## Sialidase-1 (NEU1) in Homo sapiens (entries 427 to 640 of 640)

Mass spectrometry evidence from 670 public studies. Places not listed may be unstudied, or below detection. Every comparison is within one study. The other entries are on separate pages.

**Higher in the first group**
* 6 Gy irradiation (48 h) vs untreated, in PBRM1 knockout cells [human 1BR3-hTERT immortalized fibroblasts]: 2.5x (n=2)
* 22Rv1 prostate cancer cells vs benign RWPE-1 cells, both in MEM [human 22Rv1 prostate cancer cells vs human RWPE-1 benign prostate epithelial cells]: 1.9x (n=3)
* ITM2B knockdown vs control [migrasomes purified from human 786-O renal carcinoma cells]: 2.6x (n=3)
* A922500 (DGAT1 inhibitor, 72 h) vs untreated [human A375 melanoma cells]: 1.5x (n=3)
* BRAF-inhibitor-resistant A375R vs parental A375, both DMSO-treated [BRAF-inhibitor-resistant human A375R melanoma cells selected with PLX4032 vs human A375 melanoma cells]: 2x (n=4)
* gefitinib (48 h) vs untreated, both with control siRNA [human A431 epidermoid carcinoma cells]: 1.5x (n=3)
* gefitinib (48 h) vs untreated, both with BCL6 siRNA [human A431 epidermoid carcinoma cells]: 1.3x (n=3)
* adrenocortical tumour vs normal adrenal tissue [adrenal gland tissue from children]: 2.2x (n=32)
* EBV infection (14 days) vs uninfected [primary B cells isolated from human peripheral blood and cultured]: 2.2x (n=3)
* EBV infection (28 days) vs uninfected [primary B cells isolated from human peripheral blood and cultured]: 2.8x (n=3)
* triple-negative breast tumor vs matched adjacent non-tumor tissue [surgically resected breast tissue from patients with triple-negative breast cancer]: 1.9x (n=9)
* BT-549 triple-negative breast cancer cells vs non-tumorigenic MCF-10A cells [human BT-549 breast cancer cells vs human MCF-10A breast epithelial cells]: 3.7x (n=9)
* tazemetostat vs DMSO, wild-type HIV-1 infection [human CD4+ T cells infected in vitro with wild-type HIV-1]: 2x (n=6)
* 3 µM Compound X (18 h) vs DMSO vehicle [primary human intrahepatic cholangiocytes grown in culture]: 2.6x (n=3)
* 96 h after BCR stimulation vs before stimulation [primary chronic lymphocytic leukemia B cells from peripheral blood of patients, cultured ex vivo]: quantified only in 96 h (n=6)
* cortical organoids (BrainPhys medium) vs undifferentiated iPSCs [10-week cortical organoids differentiated from human induced pluripotent stem cells vs human induced pluripotent stem cells (UCLiOO017-A-1 line)]: 2.7x (n=3)
* Torin plus ATR inhibitor vs Torin alone [cultured human cells (FamB set)]: 1.6x (n=4)
* 30 days of differentiation vs undifferentiated stem cells [human neocortex-derived neuroepithelial stem cell cultures]: 1.6x (n=3)
* 60 days of differentiation vs undifferentiated stem cells [human neocortex-derived neuroepithelial stem cell cultures]: 3.9x (n=3)
* 90 days of differentiation vs undifferentiated stem cells [human neocortex-derived neuroepithelial stem cell cultures]: 4.2x (n=3)
* 120 days of differentiation vs undifferentiated stem cells [human neocortex-derived neuroepithelial stem cell cultures]: 2.3x (n=2)
* doxycycline-induced EWSR1-FLI1 knockdown vs untreated [human EW-22 Ewing sarcoma cells with doxycycline-inducible EWSR1-FLI1 shRNA]: 1.9x (n=3)
* YRDC knockdown vs control knockdown, both in high threonine medium [human GSC456 glioblastoma stem cells]: 2.3x (n=4)
* chloroquine vs untreated [human Hap1 cells]: 2.2x (n=2)
* chloroquine vs untreated, both DDI2 knockout [human Hap1 cells]: 2.4x (n=2)
* gefitinib-resistant HCC827/GR vs parental HCC827 [human HCC827 lung adenocarcinoma cells]: 1.8x (n=3)
* auxin-induced UPF1 depletion (24 h) vs DMSO [human HCT116 cells with auxin-inducible degron-tagged UPF1]: 1.6x (n=4)
* KRAS G12D vs wild-type KRAS expression [human HEK293 Flp-In T-REx cells with tetracycline-induced KRAS-APEX2 fusion]: 1.6x (n=3)
* KRAS G13D vs wild-type KRAS expression [human HEK293 Flp-In T-REx cells with tetracycline-induced KRAS-APEX2 fusion]: 2.1x (n=3)
* L444P GCase overexpression vs empty vector [human Flp-In T-REx HEK293 cells inducibly expressing V5-FLAG-tagged GCase or empty vector]: 1.4x (n=2)
* alternative oxidase expression vs none, in COX6B1 knockout cells [human HEK293 cells]: 3.1x (n=3, technical repeats)
* AOX expression in COX6B1 knockout vs COX6B1 knockout [human HEK293 cells]: 2.2x (n=3)
* chronic heat stress 39 °C for 1 day vs 37 °C, wild type [human HEK293T cells]: 2.3x (n=3)
* chronic heat stress 39 °C for 4 days vs 37 °C, wild type [human HEK293T cells]: 1.9x (n=3)
* chronic heat stress 39 °C for 4 days vs 37 °C, Hsp90α knockout [human HEK293T cells]: 2.5x (n=3)
* MG132 vs DMSO in complete medium [human HEK293T cells]: 4.5x (n=4)
* MG132 vs DMSO in cysteine-free medium [human HEK293T cells]: 3.2x (n=4)
* HCMV infection (72 h) vs mock, in wild-type cells [human HFF-1 foreskin fibroblasts]: 2.2x (n=4)
* HCMV infection (72 h) vs mock, in ZAP knockout cells [human HFF-1 foreskin fibroblasts]: 1.6x (n=4)
* venetoclax-azacitidine resistant subline vs parental [human HL-60 acute myeloid leukemia cells]: 1.7x (n=4)
* PHD2 and GSTP1 double knockout vs control [human HT29 colorectal cancer cells]: 1.6x (n=3)
* ADAM15 siRNA knockdown vs non-targeting control siRNA [serum-free conditioned medium of human HTB94 chondrosarcoma cells]: 1.8x (n=3)
* ionizing radiation-induced senescence vs proliferating cells [human hTERT RPE-1 retinal pigment epithelial cells]: 2x (n=4)
* replicative senescent vs proliferative [NP-40-insoluble fraction of human IMR90 lung fibroblasts]: 1.6x (n=4)
* replicative senescent vs proliferative, both ATP-supplemented [NP-40-insoluble fraction of human IMR90 lung fibroblasts]: 1.7x (n=4)
* Inflachromene (5 days) vs untreated [proliferative early-passage human IMR90 lung fibroblasts]: 2.2x (n=3)
* hydrogen peroxide (2 h, lysed 24 h later) vs untreated [proliferative early-passage human IMR90 lung fibroblasts]: 1.7x (n=3)
* induced hepatocytes vs iPSCs, both control [induced hepatocytes differentiated from human iPSCs in culture vs human induced pluripotent stem cells]: 2.2x (n=5)
* day 1 vs day 0 of neuronal differentiation [H9 human embryonic stem cells differentiating into induced neurons by NGN2 induction]: 1.9x (n=2)
* day 2 vs day 0 of neuronal differentiation [H9 human embryonic stem cells differentiating into induced neurons by NGN2 induction]: 1.8x (n=2)
* day 17 of differentiation vs day 0 [human induced pluripotent stem cells differentiated into keratinocytes in culture]: 2x (n=5)
* day 4 of differentiation vs day 0 iPSCs [human Ff-I01 iPSCs differentiated into hepatocyte-like cells in 2D culture]: 1.5x (n=2)
* day 7 of differentiation vs day 0 iPSCs [human Ff-I01 iPSCs differentiated into hepatocyte-like cells in 2D culture]: 2.4x (n=3)
* day 9 of differentiation vs day 0 iPSCs [human Ff-I01 iPSCs differentiated into hepatocyte-like cells in 2D culture]: 3.4x (n=3)
* day 11 of differentiation vs day 0 iPSCs [human Ff-I01 iPSCs differentiated into hepatocyte-like cells in 2D culture]: 4x (n=3); this study has 3 more such comparisons
* basal-out suspension culture vs Matrigel culture, both in differentiation medium for 6 days [human jejunal enteroids derived from adult stem cells]: 2.3x (n=4)
* apical-out suspension culture vs Matrigel culture, both in differentiation medium for 6 days [human jejunal enteroids derived from adult stem cells]: 4.8x (n=4)
* CTL019 CAR-T cells (3 days) vs no CAR-T cells, non-targeting control [human JeKo-1 mantle cell lymphoma cells with CRISPR activation]: 2.6x (n=3)
* activation for 6 h vs unstimulated [human Jurkat T cells]: 1.6x (n=3)
* activation for 18 h vs unstimulated [human Jurkat T cells]: 1.8x (n=3)
* CDS2 knockout vs control sgRNA [human K562 leukemia cells]: 3.2x (n=4)
* MYLIP knockdown vs non-targeting control [lysosomes isolated by Lyso-IP from human K562 CRISPRi cells (total lysosomal extract)]: 1.3x (n=3)
* differentiation day 1 (24 h) vs proliferating myoblasts (day -1) [immortalized human KM155C25 skeletal muscle satellite cells]: 1.9x (n=3)
* differentiation day 2 (48 h) vs proliferating myoblasts (day -1) [immortalized human KM155C25 skeletal muscle satellite cells]: 1.9x (n=3)
* differentiation day 3 (72 h) vs proliferating myoblasts (day -1) [immortalized human KM155C25 skeletal muscle satellite cells]: 1.9x (n=3)
* differentiation day 4 (96 h) vs proliferating myoblasts (day -1) [immortalized human KM155C25 skeletal muscle satellite cells]: 2.1x (n=3)
* hepatocellular carcinoma tumor vs adjacent non-tumor tissue [liver tissue from patients with hepatocellular carcinoma]: 3.7x (n=124)
* HOTAIRM1 shRNA knockdown vs non-target shRNA [human LN-229 glioblastoma cells stably expressing shRNA]: 1.5x (n=4)
* 10 nM R1881 vs ethanol vehicle [human LNCaP cells grown in charcoal-stripped serum medium]: 2.7x (n=3)
* lung tumor vs normal tumor-adjacent tissue [lung tissue of non-small cell lung cancer patients]: 1.7x (n=25)
* TGF-β1 (10 days) vs untreated [human MCF10A cells]: 1.5x (n=2)
* FGF2 (24 h) vs control [human MCF-7 breast cancer cells]: 1.5x (n=3)
* FGF4 (24 h) vs control [human MCF-7 breast cancer cells]: 1.5x (n=3)
* co-culture with neural progenitor cells vs spheroids alone [human MCF-7 breast cancer cells FACS-sorted from 3D spheroids]: 2x (n=4)
* tamoxifen-resistant (TAMR) vs parental, both serum-starved and unstimulated [human MCF7 breast cancer cells]: 1.8x (n=3)
* palbociclib (7 days) vs DMSO, in serum-containing medium [human MDA-MB-231 breast cancer cells]: 1.8x (n=2)
* palbociclib (7 days) vs DMSO, serum-free medium for the last 24 h [human MDA-MB-231 breast cancer cells]: 1.8x (n=3)
* MDA-MB-231 triple-negative breast cancer cells vs non-tumorigenic MCF-10A cells [human MDA-MB-231 breast cancer cells vs human MCF-10A breast epithelial cells]: 8.1x (n=9)
* EZH2 inhibitor vs DMSO [human OCI-Ly18 diffuse large B cell lymphoma cells]: 1.9x (n=4)
* DOT1L inhibitor plus EZH2 inhibitor vs DMSO [human OCI-Ly18 diffuse large B cell lymphoma cells]: 2.5x (n=4)
* EZH2 inhibitor vs DMSO [human OCI-Ly7 diffuse large B cell lymphoma cells]: 1.6x (n=4)
* radioresistant OE33R vs parental radiosensitive OE33P [human OE33 oesophageal adenocarcinoma cells]: 1.8x (n=4)
* RMC-7977 (24 h) vs DMSO [human PANC-1 pancreatic cancer cells]: 2.4x (n=3)
* RMC-7977 (168 h) vs DMSO [human PANC-1 pancreatic cancer cells]: 5.5x (n=3)
* JWJ-01-306 (3 days) vs DMSO [human pancreatic ductal adenocarcinoma cells]: 1.5x (n=3)
* sotorasib plus JWJ-01-306 vs sotorasib alone (3 days) [human pancreatic ductal adenocarcinoma cells]: 1.7x (n=3)
* JWJ-01-306 (5 days) vs DMSO [human pancreatic ductal adenocarcinoma cells]: 1.6x (n=3)
* sotorasib plus JWJ-01-306 vs sotorasib alone (5 days) [human pancreatic ductal adenocarcinoma cells]: 1.7x (n=3)
* day 59 duct-like organoids vs day 13 pancreatic progenitors [pancreatic cells differentiated in vitro from human embryonic stem cell line HUES8]: 1.6x (n=3)
* 500 nM brequinar (7 days) vs DMSO [human PaTu-8902 pancreatic cancer cells]: 2.3x (n=3)
* 5 uM brequinar (7 days) vs DMSO [human PaTu-8902 pancreatic cancer cells]: 2.9x (n=3)
* 5 uM brequinar (24 h) vs DMSO [human PaTu-8988T pancreatic cancer cells]: 3.3x (n=3)
* PC3 prostate cancer cells vs benign RWPE-1 cells, both in MEM [human PC3 prostate cancer cells vs human RWPE-1 benign prostate epithelial cells]: 1.9x (n=3)
* late-stage vs early-stage model [bioprinted 3D vascularized placenta barrier tissue models made from primary human trophoblasts and stroma cells]: 1.8x (n=3)
* vemurafenib-resistant vs vemurafenib-sensitive parental cells [human RKO colon carcinoma cells]: 2.1x (n=7)
* CTCF degradation by IAA (24 h) vs untreated [human SEM B-cell acute lymphoblastic leukemia cells carrying an auxin-inducible degron on CTCF]: 1.3x (n=3)
* CTCF degradation by IAA (48 h) vs untreated [human SEM B-cell acute lymphoblastic leukemia cells carrying an auxin-inducible degron on CTCF]: 1.4x (n=3)
* retinoic acid in 10% FBS for 6 days vs undifferentiated [human SH-SY5Y neuroblastoma cells]: 3.2x (n=3)
* 10-fold excess cysteine vs complete medium (24 h) [human SKBR3 cells]: 1.6x (n=3)
* abrocitinib 4 weeks vs before treatment, lesional skin [skin tape strips from adults with moderate-to-severe atopic dermatitis, abrocitinib arm]: 2.3x (n=11)
* CDS2 knockout vs control sgRNA [human SK-MEL-2 melanoma cells]: 1.8x (n=4)
* 20 nm ammonium gold nanoparticles (15 µg/mL, 24 h) vs untreated [undifferentiated human THP-1 monocytic cells]: 2.3x (n=3)
* M1 polarisation (IFN-γ and LPS) vs unpolarised M0 [serum-free conditioned medium from PMA-differentiated human THP-1 macrophages]: 3.2x (n=3)
* PMA-differentiated M0 macrophages vs undifferentiated THP-1 monocytes [PMA-differentiated human THP-1 macrophages vs human THP-1 cells]: 3.3x (n=3)
* prostratin vs untreated [human U1 promonocytic cells latently infected with HIV-1]: 1.3x (n=3)
* H2O2 (60 min) vs untreated [chromatin fraction of human U2OS cells]: 1.7x (n=4)
* Crohn's disease vs healthy controls [urine of human adults]: 1.9x (n=50)
* 1 nM R1881 for 14 h vs DMSO [human VCaP prostate cancer cells after 2 days in hormone-deprived medium]: 2.3x (n=3)
* 1 nM R1881 for 28 h vs DMSO [human VCaP prostate cancer cells after 2 days in hormone-deprived medium]: 1.8x (n=3)
* TA shRNA knockdown vs no knockdown, both with doxycycline for 9 days [human WaGa Merkel cell carcinoma cells]: 2.9x (n=3)
* GRASP55 knockout vs wild type [secreted proteins in culture medium of human WI-26 fibroblasts]: 3.8x (n=4)
* aging vs control [human WI-38 fibroblast cells]: 2.2x

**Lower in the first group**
* CR-1-31-B (10 nM, 36 h) vs DMSO [human A375 melanoma cells]: 2.3x (n=4)
* CR-1-31-B (10 nM, 36 h) vs DMSO [BRAF-inhibitor-resistant human A375R melanoma cells selected with PLX4032]: 3.5x (n=4)
* DZNep vs vehicle, SARS-CoV-2 infected [human A549-ACE2 cells]: 1.6x (n=4)
* SARS-CoV-2 infection (24 h) vs uninfected [human A549-ACE2 cells]: 1.4x (n=2)
* term vs second trimester gestation [extracellular vesicles isolated from human amniotic fluid]: 2.3x (n=6)
* osteogenic induction for 14 days vs growth medium (day 0), control shRNA cells [human ASC/TERT1 adipose-derived mesenchymal stem cells carrying a control shRNA vector]: 1.9x (n=3)
* novel reassortant OROV infection vs mock [brain organoids derived from human induced pluripotent stem cells]: 3x (n=3)
* 3D culture vs 2D culture [human C3A hepatocellular carcinoma cells]: 2x (n=3)
* TNFa-mix vs untreated [human Caco-2 cells]: 1.6x (n=6)
* SARS-CoV-2 infection (24 h) vs mock [human Calu-3 cells]: 1.9x (n=3)
* day 25 vs day 0 of differentiation [human cerebral organoids derived from stem cells]: 1.6x (n=4)
* day 43 vs day 0 of differentiation [human cerebral organoids derived from stem cells]: 1.7x (n=4)
* day 70 vs day 0 of differentiation [human cerebral organoids derived from stem cells]: 1.5x (n=4)
* subarachnoid hemorrhage vs control [cerebrospinal fluid from human patients]: 1.5x (n=4)
* inflamed Crohn's disease vs non-IBD control [colon mucosa from surgical resections of humans]: 2.3x (n=8)
* interferon gamma (600 ng/ml, 48 h) vs DMSO vehicle control [colorectal cancer patient-derived organoid cells expanded in culture]: 2.1x (n=3)
* Toxoplasma gondii infection vs uninfected [cultured human cells]: quantified only in uninfected (n=6)
* C7 (10 µM, 1 h) vs DMSO, both stimulated with bFGF [human D425 medulloblastoma cells]: 1.5x (n=3)
* 3D bioreactor vs 2D plate culture, exomeres [conditioned medium of human DiFi colorectal cancer cells]: 7x (n=3)
* 3D bioreactor vs 2D plate culture, supermeres [conditioned medium of human DiFi colorectal cancer cells]: 10x (n=3)
* polychromatophilic stage vs late basophilic stage [FACS-sorted erythroid cells from in vitro differentiation of human CD34+ hematopoietic stem and progenitor cells]: 5.5x (n=4)
* neoplastic parenchyma vs histologically healthy acinar parenchyma [microdissected parenchymal regions of pancreas from pancreatic ductal adenocarcinoma patients]: 1.6x (n=9)
* YME1L siRNA vs control siRNA, in Tim8b knockout [mitochondria isolated from human HEK293 cells]: 2.1x (n=3)
* ATP5MG-tFT vs ILE-Deg-tFT expression [human HEK293 Flp-In T-REx cells]: 1.6x (n=4)
* BI03058451 (1 µM, 24 h) vs DMSO [human HEK293 cells]: 1.8x (n=3)
* cycloheximide (100 µg/ml, 24 h) vs DMSO [human HEK293 cells]: 1.8x (n=3)
* CC-885 (1 µM, 24 h) vs DMSO [human HEK293 cells]: 1.7x (n=3)
* COX6B1 knockout vs wild type [human HEK293 cells]: 2.6x (n=3)
* SDHA knockout vs control [human HEK293 cells]: 2.1x (n=3)
* doxycycline-induced SPG7 E409Q vs uninduced (DMSO) [human HEK cells with inducible His-tagged SPG7]: 2.2x (n=5)
* CRISTA (SMIM26) knockout vs scramble control [mitochondria isolated from human HEK293T cells]: 1.7x (n=4)
* LYSET knockout vs wild type [lysosomes purified from human HEK293T cells]: 6.5x (n=3)
* HNF4A DNA-binding domain deletion vs wild type, at day 9 [hepatic progenitor cells (day 9 of differentiation) derived from human embryonic stem cells]: 2.7x (n=4)
* HNF4A DNA-binding domain deletion vs wild type, at day 16 [immature hepatocytes (day 16 of differentiation) derived from human embryonic stem cells]: 2.9x (n=4)
* MVA infection with cytosine arabinoside (18 h) vs mock-infected [human HFFF-TERT telomerase-immortalised foreskin fibroblasts]: 1.4x (n=2)
* sodium butyrate (0.5 mM, 5 days) vs undifferentiated [human HL-60 clone 15 cells]: 2.5x (n=4)
* sodium butyrate plus IL-5 (5 days) vs undifferentiated [human HL-60 clone 15 cells]: 2.7x (n=4)
* Torin2 (24 h) vs DMSO [human HMC3 microglial cells]: 5.6x (n=3)
* miR-940 overexpression vs control pre-miR transfection [human HT-1080 fibrosarcoma cells]: 2.8x (n=4)
* NCGC-6782 (1 µM, 24 h) vs DMSO [human HT-1080 cells]: 1.9x (n=4)
* MERS-CoV infection (24 h) vs mock [human Huh7 hepatoma cells]: 1.3x (n=3)
* 5 uM alpha-amanitin (24 h) vs DMSO control [secretome (conditioned medium) of human Huh-7 cells]: 1.6x (n=2)
* day 14 of neuronal induction vs undifferentiated iPSCs [human iPSC-derived cells carrying doxycycline-inducible NGN2, cultured feeder-free]: 1.8x (n=3)
* iPSC 201B7 vs parental dermal fibroblasts [human induced pluripotent stem cells 201B7 vs human dermal fibroblasts HDF1388 in culture]: 4.1x (n=3)
* Crohn's disease vs healthy control [intestinal biopsies (ileum or colon) from newly diagnosed, treatment-naive patients and healthy controls]: 2.6x (n=67)
* day 60 vs day 5 of maturation, wild type [human iPSC-derived cardiomyocytes]: 4.7x (n=3)
* day 60 vs day 5 of maturation, cTnC D65A mutant [human iPSC-derived cardiomyocytes]: 2.6x (n=3)
* passage 0 vs day 17 of differentiation [human induced pluripotent stem cells differentiated into keratinocytes in culture]: 3x (n=5)
* day 14 of neuronal differentiation vs undifferentiated iPSCs [human KOLF2.1J iPSCs differentiated into neurons in culture]: 1.5x (n=5)
* day 21 of neuronal differentiation vs undifferentiated iPSCs [human KOLF2.1J iPSCs differentiated into neurons in culture]: 1.7x (n=5)
* HSV-1 (MOI 1, 5 days) vs mock infection [human iPSC-derived (KOLF2.1J) neurons differentiated for 21 days]: 1.7x (n=3)
* chronic BRAF-inhibitor resistant vs parental, both DMSO-treated [human K029A melanoma cells]: 1.6x (n=3)
* ATP6V1E1 knockdown vs non-targeting control [lysosomes isolated by Lyso-IP from human K562 CRISPRi cells (total lysosomal extract)]: 1.3x (n=3)
* PUM2 siRNA vs non-targeting siRNA [human KGN granulosa tumor cells]: 1.7x (n=3)
* compound T (48 h) vs DMSO [human LNCaP cells]: 1.8x (n=3)
* day 15 of differentiation vs day 0, wild type [human LUHMES cells differentiated towards neurons in culture]: 2.2x (n=3)
* stimulation (anti-CD3/CD28, IL-12, IL-18, 18 h) vs IL-2 only [IL-2 expanded human MAIT cells isolated from blood and cultured]: 1.6x (n=4)
* ruxolitinib vs untreated, both in hypoxia (1% O2) [mitochondria isolated from human MCF-7 cells]: 2.9x
* STARD7 shRNA knockdown vs control shRNA [human MCF7 breast cancer cells]: 1.7x (n=3)
* PLXNB2 siRNA knockdown vs control siRNA, both as clusters [human MDA-MB-231 breast cancer cells]: 2.2x (n=3)
* TR-57 (150 nM, 48 h) vs DMSO vehicle [human MDA-MB-231 triple-negative breast cancer cells]: 2.5x (n=11)
* E14 (1 µM, 18 h) vs DMSO [human MM.1S multiple myeloma cells]: 2.9x (n=4)
* BCL2 inhibitor (72 h) vs DMSO [human high-grade serous ovarian cancer cells]: 2.1x (n=3)
* long-term zinc treatment vs untreated [human PC-3 prostate cancer cells]: 1.6x (n=3)
* doxycycline-induced EWSR1-FLI1 knockdown vs untreated [human RD-ES Ewing sarcoma cells with doxycycline-inducible EWSR1-FLI1 shRNA]: 1.6x (n=3)
* day 3 vs day 0 of neuronal induction, 2D culture [human ReNcell neural stem cells differentiated into neurons]: 1.4x (n=2)
* enlarged cells vs contact-inhibited cells, both in palbociclib for 6 days [human RPE1 cells arrested in G1 with palbociclib]: 1.3x (n=3)
* KSFM vs MEM culture medium in RWPE-1 cells [human RWPE-1 benign prostate epithelial cells]: 2.3x (n=3)
* 10 µM TBBPA vs DMSO (8 days) [in vitro differentiated human SGBS adipocytes]: 1.6x (n=4)
* differentiated vs undifferentiated, wild type [human SH-SY5Y neuroblastoma cells]: 3x (n=3)
* West Nile virus infection vs mock [human SK-N-SH neuroblastoma cells]: 2.1x (n=3)
* MVA infection (12 h) vs mock-infected (12 h) [PMA-differentiated human THP-1 macrophages]: 2.4x (n=2)
* MVA infection with cytosine arabinoside (12 h) vs mock-infected (12 h) [PMA-differentiated human THP-1 macrophages]: 2.3x (n=2)
* heat-inactivated MVA (12 h) vs mock-infected (12 h) [PMA-differentiated human THP-1 macrophages]: 1.6x (n=2)
* 10 µM ALGERNON (72 h) vs untreated [human U251 glioblastoma cells]: 1.5x (n=3)
* CKD stage 5 vs healthy controls [urine of adult people]: 4.8x (n=6)
* CKD stage 5 vs CKD stage 1 [urine of adult people]: 3.6x (n=9)

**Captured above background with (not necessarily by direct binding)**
* p62 pull-down vs IgG control, untreated cells [anti-p62 immunoprecipitates from human A549 cells vs IgG control immunoprecipitates from human A549 cells]: 3.6x (n=4)
* NDUFA9 pull-down vs mitochondrial-targeted control, empty vector, DMSO [streptavidin pull-downs of mitochondrial fractions from human cultured cells expressing TurboID (BF) fusions]: 2.1x (n=3)
* ATP5A pull-down vs mitochondrial-targeted control, empty vector, DMSO [streptavidin pull-downs of mitochondrial fractions from human cultured cells expressing TurboID (BF) fusions]: 2.1x (n=3)
* HA lysosome IP vs FLAG control IP, both DMSO-treated [lysosome immunoprecipitates (LysoIP, HA-tagged) from patient-derived glioblastoma stem-like cells vs FLAG-tag control immunoprecipitates from patient-derived glioblastoma stem-like cells]: quantified only in HA DMSO (n=4)
* HA lysosome IP vs FLAG control IP, both mepazine-treated [lysosome immunoprecipitates (LysoIP, HA-tagged) from patient-derived glioblastoma stem-like cells vs FLAG-tag control immunoprecipitates from patient-derived glioblastoma stem-like cells]: quantified only in HA mepazine (n=4)
* wild-type GCase pull-down vs empty vector control [anti-FLAG pull-downs from human Flp-In T-REx HEK293 cells inducibly expressing V5-FLAG-tagged GCase or empty vector]: 4.4x (n=2)
* E326K GCase pull-down vs empty vector control [anti-FLAG pull-downs from human Flp-In T-REx HEK293 cells inducibly expressing V5-FLAG-tagged GCase or empty vector]: 4.4x (n=2)
* L444P GCase pull-down vs empty vector control [anti-FLAG pull-downs from human Flp-In T-REx HEK293 cells inducibly expressing V5-FLAG-tagged GCase or empty vector]: 3.5x (n=2)
* TMEM192-3xHA vs TMEM192-2xFLAG IP, in parental cells [lysosome immunoprecipitations from human 293T cells expressing tagged TMEM192]: quantified only in PAR HA LysoIP (n=4)
* TMEM192-3xHA vs TMEM192-2xFLAG IP, in TECPR2 mutant cells [lysosome immunoprecipitations from human 293T cells expressing tagged TMEM192]: quantified only in MUT HA LysoIP (n=4)
* EMC1-myc (Bpa variants) pull-down vs empty vector control [anti-myc pull-downs from human HEK293T cells]: 3.5x (n=4)
* proN6pA probe (100 µM) vs DMSO [probe-labelled protein enrichments from human HEK293T cells]: 2.4x (n=4)
* Ac4GalNAz-labelled pull-down vs vehicle (DMSO) pull-down [streptavidin pull-downs of newly synthesized extracellular matrix proteins from human NCI-H358 lung carcinoma cell tumoroids]: 3.4x (n=4)

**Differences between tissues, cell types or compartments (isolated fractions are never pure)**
* late vs early endosomes, infected without amphotericin B [Homo sapiens A549 cells]: 9.2x higher (n=3)
* cultured fibroblasts vs cultured keratinocytes [Homo sapiens]: 5.1x higher (n=5)
* nuclear vs cytoplasmic fraction, mock-infected [Homo sapiens foreskin fibroblasts]: 15x higher (n=3)
* nuclear fraction vs cytoplasmic fraction [Homo sapiens HEK293F cells]: quantified only in cytoplasm input (n=4)
* microsomes vs cell lysate [human HEK293T cells expressing cleavable epitope-tagged REEP5]: 1.5x higher (n=3)
* HepG2 cells vs PH5CH hepatocytes [Homo sapiens]: 2.4x higher (n=3)
* HUVECs vs iPSCs [Homo sapiens]: 4x higher (n=3)
* KURAMOCHI vs OVSAHO cells [Homo sapiens]: 2.8x higher (n=6)
* KURAMOCHI vs NIHOVCAR3 cells [Homo sapiens]: 2.7x higher (n=6)
* nucleus vs whole cell input [human neural stem cells]: 2.2x lower (n=4)
* nucleus vs cytosol [human neural stem cells]: 2.4x lower (n=4)
* fibroblast-like synoviocytes vs mesenchymal stromal cells [Homo sapiens]: 2.4x higher (n=5)